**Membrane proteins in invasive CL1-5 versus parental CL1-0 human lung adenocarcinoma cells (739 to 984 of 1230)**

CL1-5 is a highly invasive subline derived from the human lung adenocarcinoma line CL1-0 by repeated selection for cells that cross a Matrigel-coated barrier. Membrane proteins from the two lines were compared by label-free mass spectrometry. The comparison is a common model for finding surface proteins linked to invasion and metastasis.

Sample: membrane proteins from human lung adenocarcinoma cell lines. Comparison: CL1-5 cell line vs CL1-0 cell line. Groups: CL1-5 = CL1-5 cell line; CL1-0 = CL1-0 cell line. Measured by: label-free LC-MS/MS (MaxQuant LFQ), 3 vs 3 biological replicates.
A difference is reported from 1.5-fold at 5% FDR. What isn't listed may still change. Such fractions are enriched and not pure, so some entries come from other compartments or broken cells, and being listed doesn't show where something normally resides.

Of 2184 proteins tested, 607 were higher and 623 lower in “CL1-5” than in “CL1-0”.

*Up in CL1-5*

| gene name | accession | protein | factor |
| --- | --- | --- | --- |
| TMEM68 | Q96MH6 | DGAT1/2-independent enzyme synthesizing storage lipids | 2-fold |
| RPL9 | P32969 | Large ribosomal subunit protein uL6 | 2-fold |
| RPTOR | Q8N122 | Regulatory-associated protein of mTOR | 2-fold |
| RPL36 | Q9Y3U8 | Large ribosomal subunit protein eL36 | 2-fold |
| SEC62 | Q99442 | Translocation protein SEC62 | 2-fold |
| SLC2A8 | Q9NY64 | Solute carrier family 2, facilitated glucose transporter member 8 | 2-fold |
| ERLIN1 | O75477 | Erlin-1 | 2-fold |
| CLINT1 | Q14677 | Clathrin interactor 1 | 2-fold |
| IPO5 | O00410 | Importin-5 | 2-fold |
| SYPL1 | Q16563 | Synaptophysin-like protein 1 | 2-fold |
| QPCTL | Q9NXS2 | Glutaminyl-peptide cyclotransferase-like protein | 2-fold |
| CTSA | P10619 | Lysosomal protective protein | 2-fold |
| SLC1A1 | P43005 | Excitatory amino acid transporter 3 | 2-fold |
| ADAM9 | Q13443 | Disintegrin and metalloproteinase domain-containing protein 9 | 2-fold |
| REEP5 | Q00765 | Receptor expression-enhancing protein 5 | 2-fold |
| ALG9 | Q9H6U8 | Alpha-1,2-mannosyltransferase ALG9 | 2-fold |
| EIF4A2 | Q14240 | Eukaryotic initiation factor 4A-II | 2-fold |
| DNASE1L1 | P49184 | Deoxyribonuclease-1-like 1 | 2-fold |
| HS2ST1 | Q7LGA3 | Heparan sulfate 2-O-sulfotransferase 1 | 2-fold |
| DPY19L1 | Q2PZI1 | Protein C-mannosyl-transferase DPY19L1 | 2-fold |
| MICA | Q29983 | MHC class I polypeptide-related sequence A | 2-fold |
| TMED4 | Q7Z7H5 | Transmembrane emp24 domain-containing protein 4 | 2-fold |
| PLD3 | Q8IV08 | 5'-3' exonuclease PLD3 | 2-fold |
| MGST3 | O14880 | Glutathione S-transferase 3, mitochondrial | 2-fold |
| STX16 | O14662 | Syntaxin-16 | 2-fold |
| CD151 | P48509 | CD151 antigen | 2-fold |
| KIAA2013 | Q8IYS2 | Uncharacterized protein KIAA2013 | 2-fold |
| FAM3C | Q92520 | Protein FAM3C | 1.9-fold |
| AP3D1 | O14617 | AP-3 complex subunit delta-1 | 1.9-fold |
| RPL30 | P62888 | Large ribosomal subunit protein eL30 | 1.9-fold |
| NCAPD2 | Q15021 | Condensin complex subunit 1 | 1.9-fold |
| TUBB | P07437 | Tubulin beta chain | 1.9-fold |
| PI4K2A | Q9BTU6 | Phosphatidylinositol 4-kinase type 2-alpha | 1.9-fold |
| ATP2C1 | P98194 | Calcium-transporting ATPase type 2C member 1 | 1.9-fold |
| PFKP | Q01813 | ATP-dependent 6-phosphofructokinase, platelet type | 1.9-fold |
| TM9SF2 | Q99805 | Transmembrane 9 superfamily member 2 | 1.9-fold |
| YIPF3 | Q9GZM5 | Protein YIPF3 | 1.9-fold |
| RPL35 | P42766 | Large ribosomal subunit protein uL29 | 1.9-fold |
| CPVL | Q9H3G5 | Probable serine carboxypeptidase CPVL | 1.9-fold |
| TAP1 | Q03518 | Antigen peptide transporter 1 | 1.9-fold |
| CANX | P27824 | Calnexin | 1.9-fold |
| HSD17B12 | Q53GQ0 | Very-long-chain 3-oxoacyl-CoA reductase | 1.9-fold |
| AGPAT3 | Q9NRZ7 | 1-acyl-sn-glycerol-3-phosphate acyltransferase gamma | 1.9-fold |
| POMK | Q9H5K3 | Protein O-mannose kinase | 1.9-fold |
| GBF1 | Q92538 | Golgi-specific brefeldin A-resistance guanine nucleotide exchange factor 1 | 1.9-fold |
| COPG1 | Q9Y678 | Coatomer subunit gamma-1 | 1.9-fold |
| RALB | P11234 | Ras-related protein Ral-B | 1.9-fold |
| NCAPD3 | P42695 | Condensin-2 complex subunit D3 | 1.9-fold |
| RABAC1 | Q9UI14 | Prenylated Rab acceptor protein 1 | 1.9-fold |
| DNAJA1 | P31689 | DnaJ homolog subfamily A member 1 | 1.9-fold |
| EPHA2 | P29317 | Ephrin type-A receptor 2 | 1.9-fold |
| VPS35 | Q96QK1 | Vacuolar protein sorting-associated protein 35 | 1.9-fold |
| TXNDC15 | Q96J42 | Thioredoxin domain-containing protein 15 | 1.9-fold |
| SDF4 | Q9BRK5 | 45 kDa calcium-binding protein | 1.9-fold |
| PRSS21 | Q9Y6M0 | Testisin | 1.9-fold |
| HEXA | P06865 | Beta-hexosaminidase subunit alpha | 1.8-fold |
| TIMMDC1 | Q9NPL8 | Complex I assembly factor TIMMDC1, mitochondrial | 1.8-fold |
| TAPBP | O15533 | Tapasin | 1.8-fold |
| GALNT2 | Q10471 | Polypeptide N-acetylgalactosaminyltransferase 2 | 1.8-fold |
| PRDX6 | P30041 | Peroxiredoxin-6 | 1.8-fold |
| VAMP4 | O75379 | Vesicle-associated membrane protein 4 | 1.8-fold |
| B2M | P61769 | Beta-2-microglobulin | 1.8-fold |
| FAM234B | A2RU67 | Protein FAM234B | 1.8-fold |
| RPL13A/RPL13AP3 | P40429 | Large ribosomal subunit protein uL13 | 1.8-fold |
| OGFOD3 | Q6PK18 | 2-oxoglutarate and iron-dependent oxygenase domain-containing protein 3 | 1.8-fold |
| DNAJB12 | Q9NXW2 | DnaJ homolog subfamily B member 12 | 1.8-fold |
| MARCHF5 | Q9NX47 | E3 ubiquitin-protein ligase MARCHF5 | 1.8-fold |
| ABCC5 | O15440 | ATP-binding cassette sub-family C member 5 | 1.8-fold |
| HSD17B4 | P51659 | Peroxisomal multifunctional enzyme type 2 | 1.8-fold |
| ACOX3 | O15254 | Peroxisomal acyl-coenzyme A oxidase 3 | 1.8-fold |
| MOSPD1 | Q9UJG1 | Motile sperm domain-containing protein 1 | 1.8-fold |
| ADCY7 | P51828 | Adenylate cyclase type 7 | 1.8-fold |
| PI4K2B | Q8TCG2 | Phosphatidylinositol 4-kinase type 2-beta | 1.8-fold |
| MIGA1 | Q8NAN2 | Mitoguardin 1 | 1.8-fold |
| SQLE | Q14534 | Squalene monooxygenase | 1.8-fold |
| SLC35B1 | P78383 | Solute carrier family 35 member B1 | 1.8-fold |
| CAPNS1 | P04632 | Calpain small subunit 1 | 1.8-fold |
| SAR1A | Q9NR31 | Small COPII coat GTPase SAR1A | 1.8-fold |
| C1GALT1C1 | Q96EU7 | C1GALT1-specific chaperone 1 | 1.8-fold |
| B4GALT1 | P15291 | Beta-1,4-galactosyltransferase 1 | 1.8-fold |
| SLC35B4 | Q969S0 | Nucleotide sugar transporter SLC35B4 | 1.8-fold |
| DNM1L | O00429 | Dynamin-1-like protein | 1.8-fold |
| DERL1 | Q9BUN8 | Derlin-1 | 1.8-fold |
| RETREG2 | Q8NC44 | Reticulophagy regulator 2 | 1.8-fold |
| SCARB2 | Q14108 | Lysosome membrane protein 2 | 1.8-fold |
| RER1 | O15258 | Protein RER1 | 1.8-fold |
| ZFYVE27 | Q5T4F4 | Protrudin | 1.8-fold |
| STARD3NL | O95772 | STARD3 N-terminal-like protein | 1.8-fold |
| ATL1 | Q8WXF7 | Atlastin-1 | 1.8-fold |
| UNC93B1 | Q9H1C4 | Protein unc-93 homolog B1 | 1.8-fold |
| RPL7 | P18124 | Large ribosomal subunit protein uL30 | 1.8-fold |
| RPL10 | P27635 | Large ribosomal subunit protein uL16 | 1.8-fold |
| SORT1 | Q99523 | Sortilin | 1.8-fold |
| ACTR3 | P61158 | Actin-related protein 3 | 1.7-fold |
| COPA | P53621 | Coatomer subunit alpha | 1.7-fold |
| CAP1 | Q01518 | Adenylyl cyclase-associated protein 1 | 1.7-fold |
| STOM | P27105 | Stomatin | 1.7-fold |
| TUBA1B/TUBA1C | P68363 | Tubulin alpha-1B chain | 1.7-fold |
| H3BN98 | H3BN98 | 40S ribosomal protein S15a | 1.7-fold |
| TPCN1 | Q9ULQ1 | Two pore channel protein 1 | 1.7-fold |
| CLPTM1 | O96005 | Putative lipid scramblase CLPTM1 | 1.7-fold |
| STX12 | Q86Y82 | Syntaxin-12 | 1.7-fold |
| RAB1A | P62820 | Ras-related protein Rab-1A | 1.7-fold |
| RPS13 | P62277 | Small ribosomal subunit protein uS15 | 1.7-fold |
| RPS20 | P60866 | Small ribosomal subunit protein uS10 | 1.7-fold |
| ECI2 | O75521 | Enoyl-CoA delta isomerase 2 | 1.7-fold |
| RPS11 | P62280 | Small ribosomal subunit protein uS17 | 1.7-fold |
| RCE1 | Q9Y256 | CAAX prenyl protease 2 | 1.7-fold |
| TMED2 | Q15363 | Transmembrane emp24 domain-containing protein 2 | 1.7-fold |
| DYNC1LI1 | Q9Y6G9 | Cytoplasmic dynein 1 light intermediate chain 1 | 1.7-fold |
| DPY19L4 | Q7Z388 | Probable C-mannosyltransferase DPY19L4 | 1.7-fold |
| MTOR | P42345 | Serine/threonine-protein kinase mTOR | 1.7-fold |
| NSDHL | Q15738 | Sterol-4-alpha-carboxylate 3-dehydrogenase, decarboxylating | 1.7-fold |
| TGFBR1 | P36897 | TGF-beta receptor type-1 | 1.7-fold |
| OTULINL | Q9NUU6 | Inactive ubiquitin thioesterase OTULINL | 1.7-fold |
| MYH9 | P35579 | Myosin-9 | 1.7-fold |
| HSPH1 | Q92598 | Heat shock protein 105 kDa | 1.7-fold |
| RAB7A | P51149 | Ras-related protein Rab-7a | 1.7-fold |
| RPS15A | P62244 | Small ribosomal subunit protein uS8 | 1.7-fold |
| EXTL3 | O43909 | Exostosin-like 3 | 1.7-fold |
| SFXN3 | Q9BWM7 | Sideroflexin-3 | 1.7-fold |
| DNAJA2 | O60884 | DnaJ homolog subfamily A member 2 | 1.7-fold |
| LMF2 | Q9BU23 | Lipase maturation factor 2 | 1.7-fold |

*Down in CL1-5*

| symbol | accession | protein name | factor |
| --- | --- | --- | --- |
| NDUFB4 | O95168 | NADH dehydrogenase [ubiquinone] 1 beta subcomplex subunit 4 | 2.2-fold |
| SNRNP200 | O75643 | U5 small nuclear ribonucleoprotein 200 kDa helicase | 2.2-fold |
| RCN1 | Q15293 | Reticulocalbin-1 | 2.2-fold |
| MRPL16 | Q9NX20 | Large ribosomal subunit protein uL16m | 2.2-fold |
| NDUFB8 | O95169 | NADH dehydrogenase [ubiquinone] 1 beta subcomplex subunit 8, mitochondrial | 2.2-fold |
| SLC35F6 | Q8N357 | Solute carrier family 35 member F6 | 2.2-fold |
| FLVCR1 | Q9Y5Y0 | Choline/ethanolamine transporter FLVCR1 | 2.2-fold |
| RHBDF2 | Q6PJF5 | Inactive rhomboid protein 2 | 2.2-fold |
| HNRNPA1/HNRNPA1L2 | P09651 | Heterogeneous nuclear ribonucleoprotein A1 | 2.2-fold |
| TP53I11 | O14683 | Tumor protein p53-inducible protein 11 | 2.2-fold |
| ILF2 | Q12905 | Interleukin enhancer-binding factor 2 | 2.2-fold |
| U2AF2 | P26368 | Splicing factor U2AF 65 kDa subunit | 2.2-fold |
| ATP5PB | P24539 | ATP synthase peripheral stalk subunit b, mitochondrial | 2.2-fold |
| SLC5A3 | P53794 | Sodium/myo-inositol cotransporter | 2.2-fold |
| VDAC3 | Q9Y277 | Non-selective voltage-gated ion channel VDAC3 | 2.2-fold |
| SNRPD1 | P62314 | Small nuclear ribonucleoprotein Sm D1 | 2.2-fold |
| ATAD3B | Q5T9A4 | ATPase family AAA domain-containing protein 3B | 2.2-fold |
| ATP11C | Q8NB49 | Phospholipid-transporting ATPase IG | 2.2-fold |
| PDF | Q9HBH1 | Peptide deformylase, mitochondrial | 2.2-fold |
| ATP5F1B | P06576 | ATP synthase F(1) complex subunit beta, mitochondrial | 2.2-fold |
| ABCC4 | O15439 | ATP-binding cassette sub-family C member 4 | 2.2-fold |
| CHCHD6 | Q9BRQ6 | MICOS complex subunit MIC25 | 2.2-fold |
| SCO1 | O75880 | Protein SCO1 homolog, mitochondrial | 2.2-fold |
| SNRNP70 | P08621 | U1 small nuclear ribonucleoprotein 70 kDa | 2.2-fold |
| PSMA6 | P60900 | Proteasome subunit alpha type-6 | 2.1-fold |
| CCDC51 | Q96ER9 | Mitochondrial potassium channel | 2.1-fold |
| SLC46A1 | Q96NT5 | Proton-coupled folate transporter | 2.1-fold |
| YES1 | P07947 | Tyrosine-protein kinase Yes | 2.1-fold |
| PPIB | P23284 | Peptidyl-prolyl cis-trans isomerase B | 2.1-fold |
| RARS1 | P54136 | Arginine--tRNA ligase, cytoplasmic | 2.1-fold |
| ATP6V0A1 | Q93050 | V-type proton ATPase 116 kDa subunit a 1 | 2.1-fold |
| ATP5F1C | P36542 | ATP synthase F(1) complex subunit gamma, mitochondrial | 2.1-fold |
| CCNYL1 | Q8N7R7 | Cyclin-Y-like protein 1 | 2.1-fold |
| CSNK1G3 | Q9Y6M4 | Casein kinase I isoform gamma-3 | 2.1-fold |
| DDX39B | Q13838 | Spliceosome RNA helicase DDX39B | 2.1-fold |
| SCAMP2 | O15127 | Secretory carrier-associated membrane protein 2 | 2.1-fold |
| ATP5MF | P56134 | ATP synthase F(0) complex subunit f, mitochondrial | 2.1-fold |
| NDC1 | Q9BTX1 | Nucleoporin NDC1 | 2.1-fold |
| NDUFS2 | O75306 | NADH dehydrogenase [ubiquinone] iron-sulfur protein 2, mitochondrial | 2.1-fold |
| SSBP1 | Q04837 | Single-stranded DNA-binding protein, mitochondrial | 2.1-fold |
| ATP5F1D | P30049 | ATP synthase F(1) complex subunit delta, mitochondrial | 2.1-fold |
| DARS1 | P14868 | Aspartate--tRNA ligase, cytoplasmic | 2.1-fold |
| BSG | P35613 | Basigin | 2.1-fold |
| VMP1 | Q96GC9 | Vacuole membrane protein 1 | 2.1-fold |
| GHDC | Q8N2G8 | GH3 domain-containing protein | 2.1-fold |
| ACTB/ACTG1 | P60709 | Actin, cytoplasmic 1 | 2.1-fold |
| ADPGK | Q9BRR6 | ADP-dependent glucokinase | 2-fold |
| MT-ND5 | P03915 | NADH-ubiquinone oxidoreductase chain 5 | 2-fold |
| LRIG2 | O94898 | Leucine-rich repeats and immunoglobulin-like domains protein 2 | 2-fold |
| HNRNPM | P52272 | Heterogeneous nuclear ribonucleoprotein M | 2-fold |
| DNAJC11 | Q9NVH1 | DnaJ homolog subfamily C member 11 | 2-fold |
| HADHA | P40939 | Trifunctional enzyme subunit alpha, mitochondrial | 2-fold |
| RAB3A | P20336 | Ras-related protein Rab-3A | 2-fold |
| ETFB | P38117 | Electron transfer flavoprotein subunit beta | 2-fold |
| NDUFS1 | P28331 | NADH-ubiquinone oxidoreductase 75 kDa subunit, mitochondrial | 2-fold |
| PRDX5 | P30044 | Peroxiredoxin-5, mitochondrial | 2-fold |
| FLOT2 | Q14254 | Flotillin-2 | 2-fold |
| SLC2A4 | P14672 | Solute carrier family 2, facilitated glucose transporter member 4 | 2-fold |
| PCYOX1L | Q8NBM8 | Prenylcysteine oxidase 1-like | 2-fold |
| EFR3B | Q9Y2G0 | Protein EFR3 homolog B | 2-fold |
| CYBC1 | Q9BQA9 | Cytochrome b-245 chaperone 1 | 2-fold |
| TOMM7 | Q9P0U1 | Mitochondrial import receptor subunit TOM7 homolog | 2-fold |
| SMPD4 | Q9NXE4 | Sphingomyelin phosphodiesterase 4 | 2-fold |
| PTPRS | Q13332 | Receptor-type tyrosine-protein phosphatase S | 2-fold |
| DHX30 | Q7L2E3 | ATP-dependent RNA helicase DHX30 | 2-fold |
| YARS2 | Q9Y2Z4 | Tyrosine--tRNA ligase, mitochondrial | 2-fold |
| FLOT1 | O75955 | Flotillin-1 | 2-fold |
| COX7A2L | O14548 | Cytochrome c oxidase subunit 7A2-like, mitochondrial | 2-fold |
| DDX39A | O00148 | ATP-dependent RNA helicase DDX39A | 2-fold |
| TMPO | P42167 | Lamina-associated polypeptide 2, isoforms beta/gamma | 2-fold |
| NDUFB9 | Q9Y6M9 | NADH dehydrogenase [ubiquinone] 1 beta subcomplex subunit 9 | 2-fold |
| VASP | P50552 | Vasodilator-stimulated phosphoprotein | 2-fold |
| TSPAN15 | O95858 | Tetraspanin-15 | 2-fold |
| AGK | Q53H12 | Acylglycerol kinase, mitochondrial | 2-fold |
| ABHD6 | Q9BV23 | Monoacylglycerol lipase ABHD6 | 2-fold |
| TMX2 | Q9Y320 | Thioredoxin-related transmembrane protein 2 | 2-fold |
| NDUFB10 | O96000 | NADH dehydrogenase [ubiquinone] 1 beta subcomplex subunit 10 | 2-fold |
| ACAD11 | Q709F0 | Acyl-CoA dehydrogenase family member 11 | 2-fold |
| DHCR24 | Q15392 | Delta(24)-sterol reductase | 2-fold |
| TGOLN2 | O43493 | Trans-Golgi network integral membrane protein 2 | 1.9-fold |
| RAB6B | Q9NRW1 | Ras-related protein Rab-6B | 1.9-fold |
| ERO1A | Q96HE7 | ERO1-like protein alpha | 1.9-fold |
| FMC1 | Q96HJ9 | Protein FMC1 homolog | 1.9-fold |
| NAT14 | Q8WUY8 | Probable N-acetyltransferase 14 | 1.9-fold |
| MAOA | P21397 | Amine oxidase [flavin-containing] A | 1.9-fold |
| SLC12A2 | P55011 | Solute carrier family 12 member 2 | 1.9-fold |
| STX18 | Q9P2W9 | Syntaxin-18 | 1.9-fold |
| GANAB | Q14697 | Neutral alpha-glucosidase AB | 1.9-fold |
| UQCRQ | O14949 | Cytochrome b-c1 complex subunit 8 | 1.9-fold |
| UBA1 | P22314 | Ubiquitin-like modifier-activating enzyme 1 | 1.9-fold |
| UQCRB | P14927 | Cytochrome b-c1 complex subunit 7 | 1.9-fold |
| AP2B1 | P63010 | AP-2 complex subunit beta | 1.9-fold |
| NPTN | Q9Y639 | Neuroplastin | 1.9-fold |
| ATP5MK | Q96IX5 | ATP synthase F(0) complex subunit k, mitochondrial | 1.9-fold |
| OSBPL8 | Q9BZF1 | Oxysterol-binding protein-related protein 8 | 1.9-fold |
| ITFG1 | Q8TB96 | T-cell immunomodulatory protein | 1.9-fold |
| ABCC1 | P33527 | Multidrug resistance-associated protein 1 | 1.9-fold |
| ATP7A | Q04656 | Copper-transporting ATPase 1 | 1.9-fold |
| GSTK1 | Q9Y2Q3 | Glutathione S-transferase kappa 1 | 1.9-fold |
| DLST | P36957 | Dihydrolipoyllysine-residue succinyltransferase component of 2-oxoglutarate dehydrogenase complex, mitochondrial | 1.9-fold |
| HNRNPR | O43390 | Heterogeneous nuclear ribonucleoprotein R | 1.9-fold |
| ENPP1 | P22413 | Ectonucleotide pyrophosphatase/phosphodiesterase family member 1 | 1.9-fold |
| PALS1 | Q8N3R9 | Protein PALS1 | 1.9-fold |
| PMPCA | Q10713 | Mitochondrial-processing peptidase subunit alpha | 1.9-fold |
| SAMM50 | Q9Y512 | Sorting and assembly machinery component 50 homolog | 1.9-fold |
| NDUFA9 | Q16795 | NADH dehydrogenase [ubiquinone] 1 alpha subcomplex subunit 9, mitochondrial | 1.9-fold |
| NOP56 | O00567 | Nucleolar protein 56 | 1.9-fold |
| PAM16/CORO7 | Q9Y3D7 | Mitochondrial import inner membrane translocase subunit TIM16 | 1.9-fold |
| TLCD2 | A6NGC4 | TLC domain-containing protein 2 | 1.9-fold |
| ATP6V0A2 | Q9Y487 | V-type proton ATPase 116 kDa subunit a 2 | 1.9-fold |
| UQCRFS1/UQCRFS1P1 | P47985 | Cytochrome b-c1 complex subunit Rieske, mitochondrial | 1.9-fold |
| EPB41L5 | Q9HCM4 | Band 4.1-like protein 5 | 1.8-fold |
| HNRNPU | Q00839 | Heterogeneous nuclear ribonucleoprotein U | 1.8-fold |
| STXBP3 | O00186 | Syntaxin-binding protein 3 | 1.8-fold |
| LETMD1 | Q6P1Q0 | LETM1 domain-containing protein 1 | 1.8-fold |
| GNAO1 | P09471 | Guanine nucleotide-binding protein G(o) subunit alpha | 1.8-fold |
| HNRNPK | P61978 | Heterogeneous nuclear ribonucleoprotein K | 1.8-fold |
| SLC25A36 | Q96CQ1 | Solute carrier family 25 member 36 | 1.8-fold |
| PANX1 | Q96RD7 | Pannexin-1 | 1.8-fold |
| UQCRC1 | P31930 | Cytochrome b-c1 complex subunit 1, mitochondrial | 1.8-fold |
| YWHAG | P61981 | 14-3-3 protein gamma | 1.8-fold |
| LRRC8E | Q6NSJ5 | Volume-regulated anion channel subunit LRRC8E | 1.8-fold |
| ESYT1 | Q9BSJ8 | Extended synaptotagmin-1 | 1.8-fold |